Title: CNPY4 (Canopy FGF signaling regulator 4), Chlorocebus sabaeus

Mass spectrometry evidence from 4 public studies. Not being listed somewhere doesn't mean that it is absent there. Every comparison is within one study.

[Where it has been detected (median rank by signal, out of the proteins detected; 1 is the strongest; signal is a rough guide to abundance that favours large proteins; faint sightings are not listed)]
- Vero E6 cells (Chlorocebus sabaeus with Severe acute respiratory syndrome coronavirus 2): rank 2300 of 5300 (2 studies, 1400 to 3100)
- COS-7 cells: rank 3000 of 7900 (1 study)
- Vero E6 cells: rank 2800 of 5100 (2 studies, 2400 to 3200)